**Homo sapiens PIGS – GPI-anchor transamidase component PIGS (entries 1 to 247 of 742)**

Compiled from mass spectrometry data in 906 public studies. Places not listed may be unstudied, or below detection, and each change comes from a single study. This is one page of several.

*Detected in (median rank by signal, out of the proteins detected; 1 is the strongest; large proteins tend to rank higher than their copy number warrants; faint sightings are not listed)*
  NCI-H660 cells  no. 630 of 9500 (1 study)
  SaOS-2 cells  no. 660 of 7000 (1 study)
  cultured adipocytes  no. 740 of 6000 (1 study)
  iPSC-derived cardioids  no. 680 of 4600 (1 study)
  D283 Med cells  no. 990 of 9600 (1 study)
  HBLAK cells  no. 550 of 2400 (1 study)
  HEK293T cells (Homo sapiens with Severe acute respiratory syndrome coronavirus 2)  no. 860 of 5200 (1 study)
  EGI-1 cells  no. 910 of 5800 (1 study)
  NUGC-4 cells  no. 600 of 2300 (1 study)
  iPSC-derived astrocytes  no. 1100 of 6800 (4 studies, 940 to 3100)
  HFE145 cells  no. 660 of 2400 (1 study)
  OV231 cells  no. 1200 of 7200 (1 study)
  H441 cells  no. 1200 of 7600 (3 studies, 940 to 1700)
  SCaBER cells  no. 1000 of 5400 (1 study)
  iPSC-derived endothelial cells  no. 1200 of 6700 (1 study)
  MKN45 cells  no. 720 of 2400 (1 study)
  bone marrow stromal stem cells  no. 900 of 3700 (1 study)
  proximal tubular epithelial cells  no. 1200 of 6400 (1 study)
  myospheres  no. 740 of 2500 (1 study)
  hepatic stellate cells  no. 1200 of 6400 (1 study)
  HMC3 cells  no. 1400 of 8100 (2 studies, 950 to 1800)
  liver sinusoidal endothelial cells  no. 1300 of 6800 (1 study)
  HFFF-TERT fibroblasts (Homo sapiens with human cytomegalovirus)  no. 1200 of 5800 (1 study)
  EBC-1 cells  no. 1300 of 7100 (1 study)
  HFF-1 cells (Homo sapiens with Human betaherpesvirus 5)  no. 1100 of 5100 (1 study)
  OVCAR-3 cells  no. 1400 of 7300 (3 studies, 960 to 3500)
  KYSE-270 cells  no. 1500 of 8300 (1 study)
  RCC4 cells  no. 1300 of 6300 (1 study)
  COR-L24 cells  no. 1500 of 8500 (1 study)
  UPMM3 cells  no. 940 of 3200 (1 study)
  TT cells  no. 1500 of 8100 (1 study)
  VM-Cub-1 cells  no. 820 of 2400 (1 study)
  intestinal epithelial cell monolayers  no. 1300 of 5500 (1 study)
  cultured cancer cells  no. 1600 of 8300 (1 study)
  Huh7 cells (Homo sapiens with MERS coronavirus)  no. 1400 of 6900 (1 study)
  RH36 cells  no. 1100 of 4300 (1 study)
  Huh7 cells (Homo sapiens with Severe acute respiratory syndrome coronavirus 2)  no. 1500 of 7600 (1 study)
  IMR-90 cells  no. 1500 of 7500 (1 study)
  3D bone model  no. 1000 of 3300 (1 study)
  OECM-1 cells  no. 1500 of 6700 (1 study)
  UPMM2 cells  no. 980 of 3000 (1 study)
  enteroids  no. 1400 of 6300 (1 study)
  bile duct  no. 1200 of 4600 (1 study)
  HSMM-C3 cells  no. 1200 of 4100 (1 study)
  N/TERT-1 keratinocytes  no. 1500 of 6900 (1 study)
  HEL cells  no. 1400 of 5500 (1 study)
  peripheral blood leukemia cells  no. 1400 of 5600 (3 studies, 1300 to 1700)
  dentate gyrus  no. 1300 of 4900 (1 study)
  sputum  no. 970 of 2600 (1 study)
  RT-112 cells  no. 980 of 2600 (1 study)
  ME-1 cells  no. 1500 of 5800 (1 study)
  iPSC-derived neural cells  no. 1800 of 8300 (1 study)
  2-cell embryo  no. 1500 of 6100 (1 study)
  glioma stem cells  no. 1600 of 7000 (3 studies, 1400 to 2300)
  iPSC-derived dopaminergic neurons  no. 1800 of 8800 (1 study)
  cardiac fibroblasts  no. 1200 of 3900 (1 study)
  CHME3 cells  no. 1200 of 3800 (1 study)
  astrocytes  no. 1400 of 4800 (2 studies, 1200 to 1600)
  Calu-3 cells (Homo sapiens with Severe acute respiratory syndrome coronavirus 2)  no. 1700 of 7400 (4 studies, 1200 to 1900)
  skin tumor  no. 1600 of 6500 (1 study)
  placenta barrier model  no. 1700 of 7000 (1 study)
  neural stem cells  no. 1800 of 8400 (2 studies, 1800 to 1900)
  SU.86.86 cells  no. 1800 of 7900 (1 study)
  Calu-3 cells  no. 1700 of 7400 (2 studies, 1700 to 1800)
  urothelial tumor cells  no. 1200 of 3700 (1 study)
  SW1463 cells  no. 1900 of 8600 (1 study)
  diffuse intrinsic pontine glioma cells  no. 1000 of 2600 (1 study)
  BT-549 cells  no. 1700 of 7200 (2 studies, 1400 to 2100)
  iPSC-derived neurons  no. 1800 of 7500 (4 studies, 1200 to 2600)
  BJ fibroblasts  no. 1000 of 2500 (1 study)
  thymus  no. 1100 of 3100 (1 study)
  peripheral blood AML blasts  no. 1500 of 5500 (1 study)
  SK-HEP-1 cells  no. 1200 of 3600 (1 study)
  PEO1 cells  no. 1600 of 6300 (1 study)
  BxPC-3 cells  no. 1200 of 3400 (2 studies)
  glioblastoma stem cells  no. 1100 of 2900 (2 studies, 740 to 1500)
  UPMD2 cells  no. 1200 of 3200 (1 study)
  prostate cancer cells  no. 1900 of 8400 (2 studies, 1700 to 2200)
  LNCaP AI cells  no. 1700 of 6700 (1 study)
  adrenal gland  no. 1700 of 6300 (3 studies, 1700 to 2900)
  internal thoracic artery endothelial cells  no. 1200 of 3000 (1 study)
  1BR3-hTERT cells  no. 1900 of 7400 (1 study)
  acute myeloid leukemia cells  no. 1400 of 4300 (1 study)
  Huh7 cells (Homo sapiens with SARS coronavirus)  no. 1700 of 6500 (1 study)
  SNU-423 cells  no. 1800 of 6600 (1 study)
  PLB-985 cells  no. 1700 of 5900 (1 study)
  jejunal enteroids  no. 1800 of 6700 (1 study)
  pancreatic cancer cells  no. 1700 of 6300 (3 studies, 1700 to 2700)
  astrocytes (Homo sapiens with Human immunodeficiency virus 1 with Severe acute respiratory syndrome coronavirus 2)  no. 1700 of 5600 (1 study)
  astrocytes (Homo sapiens with Severe acute respiratory syndrome coronavirus 2)  no. 1700 of 5600 (1 study)
  skeletal muscle fibers  no. 1100 of 2400 (1 study)
  glioblastoma primary cells  no. 1300 of 3200 (1 study)
  skeletal muscle myotubes  no. 1300 of 3400 (2 studies, 940 to 1700)
  BT-20 cells  no. 1700 of 6000 (2 studies, 1700 to 1800)
  VCaP cells  no. 1800 of 6300 (2 studies, 1600 to 2000)
  293T cells  no. 2000 of 7600 (1 study)
  293T cells (Homo sapiens with Severe acute respiratory syndrome coronavirus 2)  no. 2000 of 7600 (1 study)
  DKFZ-BT66 cells  no. 1700 of 5700 (1 study)
  germinal vesicle oocytes  no. 1800 of 6000 (1 study)
  colon goblet cells  no. 1900 of 6800 (1 study)
  cortical organoids  no. 1600 of 4900 (4 studies, 1300 to 3500)
  GAMG cells  no. 1900 of 7000 (2 studies, 1800 to 2100)
  organotypic epidermis  no. 1900 of 6700 (1 study)
  pancreatic cancer cell lines  no. 1400 of 3500 (1 study)
  HL-60 cells  no. 1700 of 5500 (4 studies, 1400 to 3700)
  fibroblasts (Homo sapiens with Human betaherpesvirus 5)  no. 1900 of 6900 (1 study)
  H4 cells  no. 1700 of 5100 (1 study)
  Hep3B2.1-7 cells  no. 1900 of 6600 (1 study)
  KM12 cells  no. 1700 of 5500 (2 studies, 1300 to 2200)
  MDA-MB-415 cells  no. 1500 of 4000 (1 study)
  MFM223 and MDA-MB-231 cells  no. 2000 of 6900 (1 study)
  stem cell-derived islets  no. 1600 of 4700 (1 study)
  Hs 578T cells  no. 1800 of 5800 (1 study)
  A549 cells (Homo sapiens with Human adenovirus C serotype 5)  no. 1800 of 5600 (1 study)
  endometrium  no. 1500 of 4000 (1 study)
  urothelial tumoroids  no. 1500 of 3800 (1 study)
  SKOV3-IP1 cells  no. 1900 of 6300 (1 study)
  SNU-387 cells  no. 1900 of 6300 (2 studies, 1300 to 2500)
  MM6 cells  no. 1900 of 5900 (1 study)
  AML blasts  no. 1800 of 5800 (2 studies, 1500 to 2100)
  iPSC-derived cardiac cells  no. 2000 of 6800 (1 study)
  PeTa cells  no. 1500 of 3700 (1 study)
  pancreatic stellate cells  no. 1600 of 4200 (1 study)
  MRC-5 cells  no. 1900 of 5900 (1 study)
  iPSC-derived cardiomyocytes  no. 1900 of 6200 (5 studies, 1600 to 2800)
  Ewing sarcoma xenograft tumors (Homo sapiens with Mus musculus)  no. 1800 of 5600 (1 study)
  T47D cells  no. 1700 of 4700 (6 studies, 1400 to 2100)
  Caco-2 cells  no. 1700 of 4500 (5 studies, 740 to 2200)
  endothelial cells  no. 1600 of 4300 (1 study)
  OE33 cells  no. 1700 of 4600 (2 studies, 1400 to 1900)
  HMy2.C1R cells  no. 2200 of 7700 (1 study)
  bladder cancer cell lines  no. 1700 of 4900 (1 study)
  colorectal cancer organoids  no. 2000 of 6300 (2 studies, 1300 to 2600)
  prostate tumor orthograft (Homo sapiens with Mus musculus)  no. 1400 of 3000 (1 study)
  Flp-In T-REx 293 cells  no. 2300 of 8300 (1 study)
  bone marrow mesenchymal stromal cells  no. 1900 of 5800 (1 study)
  low-grade serous ovarian cancer cells  no. 1500 of 3400 (1 study)
  leukemic stem/progenitor cells  no. 2200 of 7800 (1 study)
  granulosa cells  no. 1600 of 4000 (4 studies, 720 to 1800)
  Tig120 fibroblasts  no. 1500 of 3500 (1 study)
  esophagus  no. 1900 of 5800 (3 studies, 1200 to 3500)
  synovial fibroblasts  no. 2000 of 6000 (1 study)
  WaGa cells (Homo sapiens with Merkel cell polyomavirus)  no. 1600 of 4200 (1 study)
  JJN-3 cells  no. 2300 of 8400 (1 study)
  HFFF-TERT fibroblasts (Homo sapiens with Human betaherpesvirus 5)  no. 2100 of 7000 (2 studies, 1900 to 2400)
  HFFF2 cells  no. 2100 of 6700 (1 study)
  CD34+ bone marrow cells  no. 1600 of 4100 (1 study)
  medulloblastoma tumor  no. 2300 of 8300 (1 study)
  HFFF2 cells (Homo sapiens with Human betaherpesvirus 5)  no. 2100 of 6800 (1 study)
  SKM-1 cells  no. 2000 of 6000 (1 study)
  BE(2)-C cells  no. 2200 of 7400 (1 study)
  left ventricle  no. 2000 of 6200 (3 studies, 1500 to 3900)
  KM12C cells  no. 2100 of 6800 (1 study)
  THP-1 cells  no. 1800 of 5000 (14 studies, middle half 1500 to 2400)
  U-87 MG cells  no. 1900 of 5200 (4 studies, 980 to 2500)
  MRC-5 cells (Homo sapiens with Simian adenovirus Y25 with Severe acute respiratory syndrome coronavirus 2)  no. 2000 of 5900 (1 study)
  SET-2 cells  no. 2000 of 5900 (1 study)
  skin organoid epidermis  no. 2200 of 7100 (1 study)
  fibroblasts (Homo sapiens with Murine respirovirus)  no. 2200 of 7300 (1 study)
  A549 cells (Homo sapiens with Simian adenovirus Y25 with Severe acute respiratory syndrome coronavirus 2)  no. 2100 of 6400 (1 study)
  SK-BR-3 cells  no. 1700 of 4400 (2 studies, 1600 to 1900)
  WM239A cells  no. 2200 of 7200 (1 study)
  cervical squamous cell carcinoma cells  no. 2100 of 6300 (1 study)
  NCI-H2030 cells  no. 2100 of 6500 (2 studies, 1900 to 2400)
  KM12SM cells  no. 2200 of 6700 (1 study)
  blood outgrowth endothelial cells  no. 2400 of 8300 (1 study)
  RD cells  no. 2300 of 7700 (2 studies, 1800 to 2900)
  iPSC-derived myoblasts  no. 2000 of 5700 (1 study)
  MCF7 and T47D cells  no. 2300 of 7400 (1 study)
  iPSC-derived neuronal cells  no. 2300 of 7600 (1 study)
  cardiac microtissue  no. 1500 of 3300 (1 study)
  Huh7 cells  no. 2300 of 7200 (11 studies, middle half 1600 to 2400)
  KBM-7 cells  no. 2300 of 7500 (1 study)
  thoracic aorta  no. 2200 of 6800 (1 study)
  gastric cancer cell lines  no. 2300 of 7500 (1 study)
  PNT1A cells  no. 2000 of 5300 (1 study)
  LS1034 cells  no. 2400 of 7900 (1 study)
  U251 cells  no. 2000 of 5400 (3 studies, 1500 to 2700)
  TIG-3 cells  no. 2200 of 6700 (1 study)
  Mono-Mac-6 cells  no. 2100 of 6000 (1 study)
  umbilical vein endothelial cells  no. 2100 of 5900 (3 studies, 2000 to 3500)
  coronary artery endothelial cells  no. 1700 of 3900 (2 studies, 1400 to 2000)
  monocyte-derived macrophages  no. 2100 of 5700 (7 studies, 1400 to 2800)
  GSC456 glioblastoma stem cells  no. 2300 of 7000 (1 study)
  adipocytes  no. 1700 of 3700 (2 studies, 1400 to 2000)
  glioblastoma cells  no. 2200 of 6400 (5 studies, 1500 to 2300)
  fibroblasts  no. 2200 of 6800 (5 studies, 1400 to 2800)
  induced neurons  no. 2400 of 7600 (3 studies, 1300 to 3500)
  HCC1937 cells  no. 1700 of 4100 (1 study)
  jejunal enterocytes  no. 2100 of 6200 (1 study)
  lentoid bodies  no. 2600 of 8700 (1 study)
  LP-1 cells  no. 2500 of 8100 (1 study)
  transplanted colon organoids  no. 1900 of 4700 (1 study)
  LS180 cells  no. 2900 of 11000 (1 study)
  differentiated neurons  no. 1600 of 3200 (1 study)
  AML cells  no. 2100 of 5800 (4 studies, 1600 to 2300)
  A431 cells  no. 2500 of 7900 (3 studies, 2000 to 2500)
  LGG275 astrocytoma cells  no. 2000 of 5300 (1 study)
  CD4+ T cells  no. 2400 of 7700 (2 studies, 1900 to 3000)
  T-REx-293 cells  no. 2300 of 7100 (2 studies, 2300 to 2400)
  22Rv1 cells  no. 2000 of 5200 (7 studies, 1100 to 2800)
  intestinal organoid monolayers (Homo sapiens with microbial community)  no. 2200 of 6300 (1 study)
  ML-2 cells  no. 2100 of 5800 (1 study)
  U937 cells  no. 2100 of 5800 (5 studies, 1800 to 3500)
  colon organoids  no. 2100 of 5400 (2 studies, 2000 to 2100)
  DKFZ-BT40 cells  no. 2100 of 5600 (1 study)
  SK-N-BE(2)-C cells  no. 1900 of 4700 (1 study)
  KG-1 cells  no. 2200 of 6000 (1 study)
  NB4 cells  no. 2000 of 4900 (2 studies, 1800 to 2100)
  MOLM-13 cells  no. 2100 of 5800 (3 studies, 1400 to 2900)
  MM.1S cells  no. 2100 of 5600 (6 studies, 1700 to 3300)
  HepG2 cells  no. 2300 of 6400 (18 studies, middle half 1900 to 3000)
  DU145 cells  no. 2200 of 6200 (2 studies, 2100 to 2400)
  OKF6/TERT1 cells  no. 1800 of 4100 (1 study)
  induced pluripotent stem cells  no. 2500 of 7800 (15 studies, middle half 2000 to 3200)
  Ishikawa cells  no. 2100 of 5400 (2 studies, 1800 to 2300)
  K562 cells  no. 2400 of 7000 (17 studies, middle half 2000 to 3000)
  SIG-M5 cells  no. 2200 of 5800 (1 study)
  Caco-2 cells (Homo sapiens with Severe acute respiratory syndrome coronavirus 2)  no. 2100 of 5200 (3 studies, 1900 to 2200)
  LPS141 cells  no. 2600 of 8200 (1 study)
  valve interstitial cells  no. 2500 of 7600 (1 study)
  THP-1 macrophages (Homo sapiens with Vaccinia virus)  no. 2400 of 7200 (1 study)
  HEK293A cells  no. 1900 of 4400 (1 study)
  OE19 cells  no. 1600 of 3200 (1 study)
  ERα-CALUX cells  no. 2000 of 4700 (1 study)
  CuFi-5 cells  no. 1800 of 3700 (1 study)
  RERF-LC-KJ cells  no. 1700 of 3300 (1 study)
  KG-1a cells  no. 2200 of 6000 (1 study)
  HT-29 cells  no. 2600 of 8300 (4 studies, 1700 to 3200)
  kidney endothelial cells  no. 2700 of 8500 (1 study)
  NCI-H1975 cells  no. 2600 of 7900 (1 study)
  substantia nigra  no. 2100 of 5200 (1 study)
  MKN cells  no. 1400 of 2200 (1 study)
  neuroepithelial stem cells  no. 1700 of 3200 (1 study)
  patient-derived glioblastoma cells  no. 1900 of 4100 (1 study)
  bronchial epithelial cells (Homo sapiens with Severe acute respiratory syndrome coronavirus 2)  no. 2200 of 5400 (1 study)
  MEL202 R625G-DEG cells  no. 2600 of 7900 (1 study)
  iPSC-derived astrocytes (Homo sapiens with JC polyomavirus)  no. 2600 of 7600 (1 study)
  myotubes  no. 2100 of 4800 (1 study)
  U2OS cells  no. 2300 of 5900 (16 studies, middle half 2000 to 2700)
  bone marrow mesenchymal stem cells  no. 2200 of 5500 (2 studies, 1300 to 3100)
  mammary xenograft tumor (Homo sapiens with Mus musculus)  no. 2700 of 8100 (1 study)
  temporal artery  no. 1900 of 4200 (1 study)
  HEK293T cells  no. 2400 of 6300 (28 studies, middle half 2000 to 3000)
  GP2d cells  no. 2400 of 6700 (1 study)
  fibroblasts (Homo sapiens with human cytomegalovirus)  no. 2400 of 6600 (1 study)
  mobilized peripheral blood CD34+ cells  no. 2700 of 8300 (1 study)